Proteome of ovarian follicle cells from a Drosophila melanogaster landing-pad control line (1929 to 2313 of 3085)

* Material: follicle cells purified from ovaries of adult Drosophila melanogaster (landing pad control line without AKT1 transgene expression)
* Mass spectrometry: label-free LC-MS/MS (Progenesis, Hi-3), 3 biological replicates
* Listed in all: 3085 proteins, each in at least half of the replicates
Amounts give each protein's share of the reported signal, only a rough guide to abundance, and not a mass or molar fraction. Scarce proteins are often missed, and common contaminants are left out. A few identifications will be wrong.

21355319: 33 ppm; 21406640: 33 ppm; paxillin (14669808): 33 ppm; 24641837: 33 ppm; basigin, isoform G (161076803): 33 ppm; mitochondrial ribosomal protein L30 (17933570): 33 ppm; 19920838: 33 ppm; 28573192: 33 ppm; hiiragi, isoform D (442624286): 33 ppm; 21355799: 33 ppm; galactokinase, isoform B (21355577): 33 ppm; suppressor of forked, isoform B (62862186): 33 ppm; recombination repair protein (158340): 33 ppm; dribble (17137346): 33 ppm; 24639519: 33 ppm; 162944930: 33 ppm; 24656769: 33 ppm; 24648628: 33 ppm; 19922072: 33 ppm; 19923004: 33 ppm; 201066237: 33 ppm; 28575010: 33 ppm; 297515545: 33 ppm; CG7970, isoform A (21358267): 33 ppm.
19922518: 33 ppm; mitochondrial ribosomal protein L41 (21687222): 33 ppm; CG17746, isoform A (21357195): 32 ppm; 28316833: 32 ppm; 85857528: 32 ppm; CG9921, isoform A (18860015): 32 ppm; CG8920, isoform B (62484261): 32 ppm; CG6693, isoform A (21356411): 32 ppm; CG9527, isoform B (221473076): 32 ppm; 201065915: 32 ppm; 24586383: 32 ppm; CG11883, isoform C (161076508): 32 ppm; CG10171, isoform B (24663763): 32 ppm; 16767852: 32 ppm; CG13319, isoform A (21687133): 32 ppm; 21355675: 32 ppm; 21355219: 32 ppm; Ubc-E2H, isoform B (18858231): 32 ppm; 21406625: 32 ppm; 21357207: 32 ppm; 24641565: 32 ppm; 17944386: 32 ppm; 45550579: 32 ppm; 17946540: 32 ppm.
20151897: 32 ppm; 18857955: 32 ppm; 221379089: 32 ppm; mediator complex subunit 10, isoform B (281366312): 32 ppm; 218505997: 31 ppm; lethal (2) k01209, isoform B (28573512): 31 ppm; CG12163, isoform A (24644155): 31 ppm; 24582381: 31 ppm; 19528441: 31 ppm; arginine methyltransferase 4, isoform A (24645553): 31 ppm; Lasp protein (27526238): 31 ppm; flightless I (17933612): 31 ppm; Cortactin (3869204): 31 ppm; 85857748: 31 ppm; 24581924: 31 ppm; septin interacting protein 3, isoform A (28571958): 31 ppm; CG32066, isoform B (24662266): 31 ppm; MRG15, isoform B (442619180): 31 ppm; 24663500: 31 ppm; 21355819: 30 ppm; 24640080: 30 ppm; 24650604: 30 ppm; mitochondrial ribosomal protein L52 (20129763): 30 ppm; 19921440: 30 ppm.
ZnT63C, isoform F (442629949): 30 ppm; 201065895: 30 ppm; Cyclin-dependent kinase 9 (24658274): 30 ppm; helicase (24643725): 30 ppm; 19920536: 30 ppm; mahjong, isoform A (22026916): 30 ppm; CG6650, isoform A (21357241): 30 ppm; eIF4E-Homologous protein, isoform D (320543194): 30 ppm; clathrin-associated adaptor complex AP-1 small chain sigma1 (11999126): 30 ppm; U4-U6 small nuclear riboprotein factor 60K (21355245): 30 ppm; Sug, isoform E (221331084): 30 ppm; CG15099, isoform B (442624178): 30 ppm; elongator complex protein 3 (19920684): 30 ppm; 21357701: 30 ppm; cyclin K, isoform A (28574303): 29 ppm; Klp10A, isoform A (18860045): 29 ppm; 24585217: 29 ppm; 15292571: 29 ppm; CG42668, isoform M (386766133): 29 ppm; crinkled, isoform B (17737417): 29 ppm; 1020161: 29 ppm; 21356301: 29 ppm; 19922890: 29 ppm; basic helix-loop-helix PAS protein (2688932): 29 ppm.
359280010: 29 ppm; G protein alpha subunit (157541): 29 ppm; 202028117: 29 ppm; second mitotic wave missing, isoform C (442628421): 29 ppm; CG2051, isoform A (24644413): 29 ppm; CG17768, isoform A (78706862): 29 ppm; 62732630: 29 ppm; cactin (45549144): 29 ppm; 256773323: 29 ppm; forkhead domain 68A, isoform N (442631649): 28 ppm; CG2034, isoform A (24655951): 28 ppm; no mitochondrial derivative (20129423): 28 ppm; dihydrofolate reductase, isoform A (24647458): 28 ppm; vacuolar protein sorting 28, isoform A (21356833): 28 ppm; tramtrack, isoform D (24651709): 28 ppm; 162951743: 28 ppm; 18543243: 28 ppm; 18859701: 28 ppm; armitage (47156225): 28 ppm; lethal (2) 34Fd (19921336): 28 ppm; 21358601: 28 ppm; hypothetical protein, partial (371781494): 28 ppm; anti-silencing factor 1, isoform A (17737649): 28 ppm; 209418026: 28 ppm.
CG10347, isoform A (24641423): 28 ppm; 24663419: 28 ppm; plasma membrane calcium ATPase, isoform J (281359537): 28 ppm; ANON-66Db protein (1749778): 28 ppm; CG2614, isoform A (19921592): 28 ppm; 21357831: 28 ppm; 24640506: 28 ppm; 21356661: 28 ppm; bifocal, isoform F (442615998): 28 ppm; 161078093: 28 ppm; 24646434: 28 ppm; 21357349: 27 ppm; 20129025: 27 ppm; sec71, isoform A (24584187): 27 ppm; 323301250: 27 ppm; 17137556: 27 ppm; hexosaminidase 2 (17933586): 27 ppm; brahma associated protein 60kD (24641689): 27 ppm; CG17078, isoform B (281360476): 27 ppm; Sec16, isoform F (442616119): 27 ppm; CG1814, isoform A (45550393): 27 ppm; 16768626: 27 ppm; 108743721: 27 ppm; 21357935: 27 ppm.
19922266: 27 ppm; 20151477: 27 ppm; 24585081: 27 ppm; 20129975: 27 ppm; Kinesin-73, isoform E (442623803): 27 ppm; 19920612: 27 ppm; CG12567, isoform A (62862474): 27 ppm; 15292599: 27 ppm; bruce, isoform B (442618443): 27 ppm; tumor suppressor protein 101 (17648053): 26 ppm; tetraspanin 42Ea, isoform A (24586138): 26 ppm; 124248350: 26 ppm; Sh3beta, isoform E (320545637): 26 ppm, seen in 2 of 3; 66772615: 26 ppm; microsomal glutathione S-transferase-like, isoform A (24643618): 26 ppm; 21357147: 26 ppm; UK114, isoform A (19921376): 26 ppm; 17737369: 26 ppm; tetraspanin 74F, isoform B (17648085): 26 ppm; Hrd3, isoform A (21355295): 26 ppm; 18859927: 26 ppm; spaghetti (17864228): 26 ppm; transport and golgi organization 13, isoform C (161077803): 26 ppm; maltase A7 (24586597): 26 ppm.
21483356: 26 ppm; 16769886: 26 ppm; CG6905, isoform A (19922992): 26 ppm; COP9 complex homolog subunit 8 (78742340): 26 ppm; 24640119: 26 ppm; Chrac-14, isoform B (78707307): 26 ppm; 21355099: 26 ppm; 24651745: 26 ppm; negative elongation factor A, isoform B (442620287): 25 ppm; 24651109: 25 ppm; dihydropterin deaminase (24643849): 25 ppm; vacuolar H[+] ATPase subunit 100-1, isoform E (21358171): 25 ppm; 19922066: 25 ppm; glycogenin, isoform A (45550476): 25 ppm; 218505869: 25 ppm; Autophagy-specific gene 8a (24641085): 25 ppm; syntaxin 5, isoform A (24584581): 25 ppm; misshapen, isoform A (45549251): 25 ppm; 24660788: 25 ppm; frayed, isoform A (17137464): 25 ppm; CG3689, isoform C (116007798): 25 ppm; lin-19-like, isoform D (17647593): 25 ppm; 21357759: 25 ppm; symplekin (24644386): 25 ppm.
scribbled, isoform L (281362655): 25 ppm; cGMP-dependent protein kinase (157212): 25 ppm; ubiquitin like (24586084): 25 ppm; RH67738p, partial (25013071): 25 ppm; CG1646, isoform B (45551993): 25 ppm; 19920548: 25 ppm; protein kinase related to protein kinase N, isoform G (161076448): 25 ppm; phosphopantothenoylcysteine synthetase, isoform C (442619891): 25 ppm; COP9 complex homolog subunit 6 (17738125): 25 ppm; heme oxygenase (17737779): 25 ppm; 19527667: 25 ppm; SLY1 homologous (2209280): 25 ppm; 24666674: 25 ppm; 21355733: 25 ppm; 21357943: 25 ppm; 21355863: 25 ppm; 162951757: 25 ppm; fau, isoform E (320542608): 25 ppm; CG13865, isoform A (116007256): 25 ppm; MAP kinase activated protein-kinase-2, isoform B (17864380): 25 ppm; DNA polymerase alpha 50kD (24660826): 24 ppm; chorion protein s16 (7724): 24 ppm; four way stop, isoform A (17647447): 24 ppm; Sin3A, isoform G (386767818): 24 ppm.
shroud (24651139): 24 ppm; 194353662: 24 ppm; 19920876: 24 ppm; 21483596: 24 ppm; disembodied (24657167): 24 ppm; james bond, isoform A (24649055): 24 ppm; echinus, isoform B (161077552): 24 ppm; CG14299, isoform C (221457509): 24 ppm; CG12773, isoform A (20128859): 24 ppm; 24666532: 24 ppm; CG10600, isoform B (221476138): 24 ppm; 3256104: 24 ppm; G protein salpha 60A, isoform B (17137796): 24 ppm; bent, isoform F (281359561): 24 ppm; 223967989: 24 ppm; 21355603: 24 ppm; 17945899: 24 ppm; adherens junction protein p120 (116007496): 24 ppm; contactin (28571501): 24 ppm; 24668515: 24 ppm; 157816520: 24 ppm; pipsqueak, isoform M (442623247): 24 ppm; 24644954: 24 ppm; CG12935, isoform A (20129861): 24 ppm.
small ribonucleoprotein particle protein SmF (22024001): 24 ppm; 16768870: 24 ppm; mitochondrial ribosomal protein S15 (16930613): 24 ppm; GST-containing FLYWCH zinc-finger protein, isoform B (62472445): 24 ppm; 229462532: 23 ppm; 357197098: 23 ppm; 21483246: 23 ppm; 19527857: 23 ppm; 24641139: 23 ppm; 24645123: 23 ppm; 20151843: 23 ppm; CG1885, isoform A (18858061): 23 ppm; 20128915: 23 ppm; CG8067, isoform A (19922210): 23 ppm; Ubiquitin-like domain-containing C-terminal domain phosphatase 1 (21355605): 23 ppm; virilizer (17864576): 23 ppm; CG11030, isoform A (24582008): 23 ppm; CG4511, isoform A (21356365): 23 ppm; G protein-coupled receptor kinase 1, isoform A (116007484): 23 ppm; waharan, isoform M (386765852): 23 ppm; dynein light chain 90F (17137544): 23 ppm; ADP ribosylation factor 51F, isoform A (24653827): 23 ppm; 21356345: 23 ppm; mediator complex subunit 22 (18543195): 23 ppm.
CG15618, isoform B (221499783): 23 ppm; ATP-dependent chromatin assembly factor large subunit (24651761): 23 ppm; myotubularin (17737395): 23 ppm; oxysterol binding protein (17137400): 23 ppm; 17136606: 23 ppm; 20128893: 23 ppm; pelota (17136914): 23 ppm; 221459039: 23 ppm; 15292463: 23 ppm; 24666141: 23 ppm; 18921203: 23 ppm; 45552629: 23 ppm; Z band alternatively spliced PDZ-motif protein 52, isoform I (281363453): 22 ppm; CG9784, isoform C (442616634): 22 ppm; 17945211: 22 ppm; 18129620: 22 ppm; wing morphogenesis defect, isoform A (19922822): 22 ppm; Leucyl-tRNA synthetase (21355409): 22 ppm; 21430884: 22 ppm; aspartyl beta-hydroxylase, isoform L (442623894): 22 ppm; 281364600: 22 ppm; LD06837p, partial (28317156): 22 ppm; CG11076, isoform A (45551186): 22 ppm; 24640951: 22 ppm.
CG7427, isoform C (386771155): 22 ppm; circadian trip, isoform A (281360063): 22 ppm; 363987304: 22 ppm; mitotic 15, isoform B (24639368): 22 ppm; 284515892: 22 ppm; 21355337: 22 ppm; mitochondrial ribosomal protein L47 (28573151): 22 ppm; 17946442: 22 ppm; chorion protein S36 (7726): 22 ppm; CG13117, isoform A (20129405): 22 ppm; 19920540: 22 ppm; 24647566: 21 ppm; microsomal triacylglycerol transfer protein (24585552): 21 ppm; CG6073, isoform A (21356909): 21 ppm; 19920498: 21 ppm; CG5065, isoform A (24654209): 21 ppm; peter pan (17136906): 21 ppm; similar to Drosophila melanogaster CG6488, partial (38047933): 21 ppm; CG10103, isoform A (21357495): 21 ppm; 24648130: 21 ppm; 21356303: 21 ppm; Muscle-specific protein 300, isoform D (320544542): 21 ppm; 24659930: 21 ppm; 17861924: 21 ppm.
CG3164, isoform A (24580553): 21 ppm; Cullin-3, isoform F (281365054): 21 ppm; baldspot, isoform A (21356931): 21 ppm; 21356079: 21 ppm; yata, isoform A (24651131): 21 ppm; 24586344: 21 ppm; 21356123: 21 ppm; hyrax, isoform A (21355767): 21 ppm; CG17683, isoform A (116007464): 21 ppm; CG10903, isoform A (21355093): 21 ppm; CG5508, isoform A (21357731): 21 ppm; RNaseP protein p30, isoform A (17864352): 21 ppm; 313661529: 21 ppm; germ line transcription factor 1, isoform B (62472391): 21 ppm; Eps-15 protein (17426899): 21 ppm; mediator complex subunit 20, isoform B (442626696): 21 ppm; 237513020: 21 ppm; protoporphyrinogen oxidase (24649745): 21 ppm; RH10820p, partial (25012872): 21 ppm; cleavage and polyadenylation specificity factor 100, isoform A (21358013): 21 ppm; 532691870: 21 ppm; FL(2)D protein (5420159): 21 ppm; 201066145: 21 ppm; 24662507: 21 ppm.
19921738: 21 ppm; Cysteine string protein (1706173): 21 ppm; 3255957: 20 ppm; 19921190: 20 ppm; Etl1 homologue (24583161): 20 ppm; nibbler (20129683): 20 ppm; 21356269: 20 ppm; 24667071: 20 ppm; Snf5-related 1 (24644242): 20 ppm; Actin-related protein 10 (19920358): 20 ppm; 24653302: 20 ppm; CG4802, isoform B (442624024): 20 ppm; Two A-associated protein of 42kDa (24584097): 20 ppm; CG9705, isoform A (21356601): 20 ppm; vacuolar protein sorting 25 (19921830): 20 ppm; 262263550: 20 ppm; mini spindles, isoform D (386765872): 20 ppm; 21357951: 20 ppm; scab, isoform B (24653808): 20 ppm; 24655047: 20 ppm; 24641388: 20 ppm; kazachoc, isoform D (24762437): 20 ppm; 323301172: 20 ppm; 21355805: 20 ppm.
19920646: 20 ppm; 25012218: 20 ppm; 28571792: 20 ppm; 78709073: 20 ppm; CG14812, isoform A (20128885): 19 ppm; 20130121: 19 ppm; CG14103, isoform A (21357389): 19 ppm; hypothetical protein (114208030): 19 ppm; 85857538: 19 ppm; 21355835: 19 ppm; r2d2, isoform A (24582609): 19 ppm; CG9934, isoform A (20129483): 19 ppm; cleavage and polyadenylation specificity factor 73 (24648013): 19 ppm; secreted Wg-interacting molecule, isoform A (24657813): 19 ppm; wollknaeuel (24582769): 19 ppm; 284011070: 19 ppm; cap binding protein 20 (17738031): 19 ppm; 19920384: 19 ppm; 62862658: 19 ppm; CG5802, isoform A (24648643): 19 ppm; mitoferrin (21357737): 19 ppm; 359807682: 19 ppm; CG17528, isoform D (116007532): 19 ppm; 21357419: 19 ppm.
226693431: 19 ppm.